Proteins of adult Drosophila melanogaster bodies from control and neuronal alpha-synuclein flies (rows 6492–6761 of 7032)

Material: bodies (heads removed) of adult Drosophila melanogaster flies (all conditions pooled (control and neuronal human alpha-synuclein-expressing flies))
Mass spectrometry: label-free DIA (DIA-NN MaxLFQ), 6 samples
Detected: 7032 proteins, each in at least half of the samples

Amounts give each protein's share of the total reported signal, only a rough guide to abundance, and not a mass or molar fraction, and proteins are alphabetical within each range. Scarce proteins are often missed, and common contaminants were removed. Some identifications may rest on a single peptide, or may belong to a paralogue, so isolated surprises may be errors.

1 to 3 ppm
gene	description
0670/06	LD24362p
abo	Abnormal oocyte
Acsx5	RE54693p
ais	Probable ATP-dependent RNA helicase DDX52
Ak6	Adenylate kinase isoenzyme 6 homolog
Als2	Alsin homolog
anon-WO0118547.93	Palmitoyltransferase
apt	Regulatory protein zeste
Atg1	Non-specific serine/threonine protein kinase
babo	Receptor protein serine/threonine kinase
ball	Nucleosomal histone kinase 1
Bap170	Brahma associated protein 170kD
bbx	Bobby sox
BcDNA:AT04844	FI19307p1
BcDNA:GH04922	Uncharacterized protein, isoform A
BcDNA:HL08157	GEO04547p1
BcDNA:LD29166	Matrix-remodeling-associated protein 7 helical domain-containing protein
BcDNA:RH51268	RE58036p
BEST:LD10347	LD10347p
BEST:LD29336	CG8326-PA
beta3GalTII	Hexosyltransferase
BG:DS04929.1	Anoctamin
Bka	Bekka
Blos3	Biogenesis of lysosome-related organelles complex 1 subunit 3
BORCS5	BLOC-1-related complex subunit 5
brn	Beta-1,3-galactosyltransferase brn
bves	BVES
c-SP8	CLIP domain-containing serine protease
C3G	Guanine nucleotide-releasing factor 2
capu	Protein cappuccino
Cda5	Chitin deacetylase-like 5, isoform B
CG10854	GH12661p
CG11460	Uncharacterized protein, isoform B
CG11945	Shootin-1
CG12036	AT15560p
CG12259	Protein FAM50 homolog
CG15123	DUF4817 domain-containing protein
CG15914	tRNA-queuosine alpha-mannosyltransferase
CG18371-RA	Acylphosphatase
CG18429	GH19985p
CG30347	Uncharacterized protein, isoform A
CG30384;CG30385;CG11074	AT21895p
cg4269	FI14129p
CG5566	Uncharacterized protein, isoform C
CG5645	Protein KRI1 homolog
cg5800	RNA helicase
CG5990	Lipase
CG6073	Protein HGH1 homolog
CG6179	Nitric oxide synthase-interacting protein homolog
CG6676	GH13859p
CG6729	Nonsense-mediated mRNA decay factor SMG8
cg7879	FI22004p1
CG7990	Post-GPI attachment to proteins factor 2-like
CG8188	Ubiquitin-conjugating enzyme E2 S
CG9059	Venom dipeptidyl peptidase 4
CG9154	Protein-lysine N-methyltransferase CG9154
CG9213	CWF19-like protein 2 homolog
Chpf	Hexosyltransferase
Chsy	Hexosyltransferase
Cht8	Chitinase 8
Cpr66D	Cuticular protein 66D
Cpr92A	Cuticular protein 92A
cpx	Complexin
CT15971	Uncharacterized protein, isoform D
CT18477	GH08155p
CT22687	FI17111p1
CT42388	LD08641p
CYC4	RING-type E3 ubiquitin transferase
Cyp317a1	Probable cytochrome P450 317a1
Dark	Apoptosome protein Dark
Dbp21E2	RNA helicase
Df31	Anon1A4
DMAP1	DNA methyltransferase 1-associated protein 1
Dmel\CG10505	Uncharacterized protein
Dmel\CG10508	Uncharacterized protein, isoform K
Dmel\CG11060	GH04548p
Dmel\CG11125	AT01712p
Dmel\CG11149	FI01434p
Dmel\CG11791	GH19563p
Dmel\CG12362	RBR-type E3 ubiquitin transferase
Dmel\CG12698	Cyclic nucleotide-binding domain-containing protein
Dmel\CG12911	Uncharacterized protein, isoform D
Dmel\CG13324	Salivary secreted peptide
Dmel\CG13539	AT07608p
Dmel\CG13654	Uncharacterized protein, isoform A
Dmel\CG13733	Uncharacterized protein
Dmel\CG13917	GH15728p
Dmel\CG14195	IP12869p
Dmel\CG14488	IP20259p
Dmel\CG14631	IP05715p
Dmel\CG14694	IP11787p
Dmel\CG14736	Uncharacterized protein, isoform E
Dmel\CG14971	FI19868p1
Dmel\CG15083	GEO08273p1
Dmel\CG15306	Uncharacterized protein, isoform A
Dmel\CG16700	FI17861p1
Dmel\CG16852	Uncharacterized protein
Dmel\CG16903	LD24704p
Dmel\CG17271	Uncharacterized protein, isoform A
Dmel\CG17636	Uncharacterized protein, isoform C
Dmel\CG17738	GEO07177p1
Dmel\CG17982	FI06457p
Dmel\CG17991	E3 ubiquitin-protein ligase MARCHF5
Dmel\CG18094	RT08607p
Dmel\CG18128	Inosine-guanosine phosphorylase
Dmel\CG1924	Calreticulin
Dmel\CG2063	LP07727p
Dmel\CG2260	LD41718p
Dmel\CG2291	AT16234p
Dmel\CG2519	LD36006p
Dmel\CG2574	AT30415p
Dmel\CG2812	WD_REPEATS_REGION domain-containing protein
Dmel\CG30158	FI21445p1
Dmel\CG30177	LP05237p
Dmel\CG31664	Uncharacterized protein, isoform E
Dmel\CG31675	Protein quiver
Dmel\CG31823	Carboxypeptidase
Dmel\CG32371	MIP05284p
Dmel\CG32536	LD05272p
Dmel\CG33012	Peptidase_M28 domain-containing protein
Dmel\CG3335	RRM domain-containing protein
Dmel\CG3342	GH18625p
Dmel\CG34148	Uncharacterized protein, isoform B
Dmel\CG3437	SAC3/GANP/THP3 conserved domain-containing protein
Dmel\CG34426	Chitin-binding type-2 domain-containing protein
Dmel\CG3823	GH10083p
Dmel\CG3984	Uncharacterized protein
Dmel\CG4053	Peptidase S1 domain-containing protein
Dmel\CG4080	LD02310p
Dmel\CG4133	RE51073p
Dmel\CG44014	Uncharacterized protein
Dmel\CG4630	Uncharacterized protein, isoform B
Dmel\CG46434	Uncharacterized protein, isoform A
Dmel\CG4887	FI21118p1
Dmel\CG5327	AT24188p
Dmel\CG5439	LD35592p
Dmel\CG5742	Uncharacterized protein, isoform C
Dmel\CG6283	RE56633p
Dmel\CG6569	RE30121p
Dmel\CG6700	Uncharacterized protein, isoform A
Dmel\CG7379	Inhibitor of growth protein
Dmel\CG7530	LD44720p
Dmel\CG7907	80 kDa nuclear cap-binding protein
Dmel\CG8252	Uncharacterized protein
Dmel\CG8435	Splicing factor YJU2
Dmel\CG8671	Uncharacterized protein, isoform A
Dmel\CG8925	Uncharacterized protein, isoform A
Dmel\CG8958	Cyclic nucleotide-binding domain-containing protein
Dmel\CG9014	E3 ubiquitin-protein ligase NRDP1
Dmel\CG9356	GH05665p
Dmel\CG9636	LD29354p
Dmel\CG9686	GEO08445p1
Dmel\CG9839	LD40589p
Dmel\CG9986	LD27564p
dob	Doppelganger von brummer
Drak	Death-associated protein kinase related
Drep4	DNAation factor-related protein 4
dRNF34	Uncharacterized protein, isoform A
dSLC5A3	LD47995p
Duox	Dual oxidase
ear	ENL/AF9-related, isoform B
east	EG:133E12.4 protein
eater	Eater
EG:100G10.1	EG:100G10.1 protein
FBgn0058460	Uncharacterized protein, isoform G
FBpp0074269	LP06940p
Fen1	Flap endonuclease 1
fit	Female-specific independent of transformer
foxo	Forkhead box protein O
Fsn	F-box/SPRY domain-containing protein 1
FucTD	Alpha 1,3 fucosyltransferase
fz2	Frizzled-2
Gbeta76C	Guanine nucleotide-binding protein subunit beta-2
Gyc76C	Receptor-type guanylate cyclase Gyc76C
hep	Dual specificity mitogen-activated protein kinase kinase hemipterous
hfw	Protein halfway
hoe2	Hoepel2
Hsp67Bc	Heat shock protein 67B3
HSPBAP1	HSPB1 associated protein 1
Ibf2	Insulator binding factor 2
ida	Anaphase-promoting complex subunit 5
IntS14	Integrator complex subunit 14
Ire1	Endoribonuclease
JMJD7	Bifunctional peptidase and (3S)-lysyl hydroxylase JMJD7
Kdm2	JmjC domain-containing histone demethylation protein 1
kibra	Protein kibra
kmr	Kramer, isoform I
l(2)10685	NOL1/NOP2/Sun domain family member 4
l(3)04053	Lethal (3) 04053
lbk	Lambik
LpR1	Lipophorin receptor 1, isoform K
mbm	Protein mushroom body miniature
MED19	Mediator of RNA polymerase II transcription subunit 19
MED20	Mediator of RNA polymerase II transcription subunit 20
MED25	Mediator of RNA polymerase II transcription subunit 25
MED26	Mediator of RNA polymerase II transcription subunit 26
MED30	Mediator of RNA polymerase II transcription subunit 30
Mef2	Myocyte-specific enhancer factor 2
Mettl14	N(6)-adenosine-methyltransferase non-catalytic subunit METTL14
Mettl3	N(6)-adenosine-methyltransferase MT-A70-like protein
mex1	Protein midgut expression 1
Mgat2	Alpha-1,6-mannosyl-glycoprotein 2-beta-N-acetylglucosaminyltransferase
miple2	Midkine and pleiotrophin 2, isoform D
Mkp3	Dual specificity protein phosphatase Mpk3
Mnt	Mnt, isoform I
Mt2	Methyltransferase 2, isoform C
mthl5	Probable G-protein coupled receptor Mth-like 5
mv	Lysosomal-trafficking regulator
Naa80	N-alpha-acetyltransferase 80
nAChRbeta1	Acetylcholine receptor subunit beta-like 1
NEST:bs01f03	Uncharacterized protein, isoform C
NEST:bs16a07	MIP05134p
ninaE	Opsin Rh1
Nmdar1	Glutamate [NMDA] receptor subunit 1
Nprl3	GATOR complex protein NPRL3
Nse4	Non-structural maintenance of chromosomes element 4
pasha	LD23072p
PEK	Eukaryotic translation initiation factor 2-alpha kinase
Pgant8	Polypeptide N-acetylgalactosaminyltransferase 8
PhLP1	Phosducin-like protein 1
Pif1A	PFTAIRE-interacting factor 1A, isoform H
Pitslre	Serine/threonine-protein kinase PITSLRE
Polr3B	DNA-directed RNA polymerase III subunit RPC2
Polr3C	DNA-directed RNA polymerase III subunit RPC3
Polr3E	LD32951p
Pop1	FI18256p1
por	Protein-serine O-palmitoleoyltransferase porcupine
Pos	CCR4-NOT transcription complex subunit 9
Pp1-Y2	Serine/threonine-protein phosphatase
PQBP1	LD40504p
Prosbeta4R2	Probable proteasome subunit beta type-2
Prp16	RNA helicase
pum	Maternal protein pumilio
px	Plexus, isoform A
Rab3-GEF	MAP kinase-activating death domain protein
Rgp1	Uncharacterized protein, isoform D
RhoGAP15B	Rho GTPase activating protein at 15B, isoform C
Rift	Riboflavin transporter
RIOK2	Non-specific serine/threonine protein kinase
Rpn13R	AT31219p
Rpp30	GH06023p
Sas10	Something about silencing protein 10
sax	Receptor protein serine/threonine kinase
Sema1a	Semaphorin-1A
Sema2a	Semaphorin-2A
Sema5c	Semaphorin 5c
sip2	LD08056p
Slc25A46b	FI08023p
Smyd4-1	SET and MYND domain containing, class 4, member 1, isoform B
Snx17	LD15323p
Sos	Protein son of sevenless
SP29	Uncharacterized protein, isoform B
Spf45	Splicing factor 45
ssp	LD31163p
ssp7	GEO09608p1
SuUR	Protein suppressor of underreplication
Sytalpha	MIP05618p
Syx17	Syntaxin 17, isoform B
Tmem131	Transmembrane protein 131 homolog
Tpc2	AT11877p
Traf-like	RE66324p
Ugt302E1	UDP-glucuronosyltransferase
Ugt303A1	UDP-glucuronosyltransferase
UKL	Peptidyl-prolyl cis-trans isomerase
unc-13	Unc-13, isoform E
wapl	Protein wings apart-like
WDR79	Telomerase Cajal body protein 1 homolog
wrapper	GH03113p
Xpc	DNA repair protein complementing XP-C cells homolog
Zif	LD25151p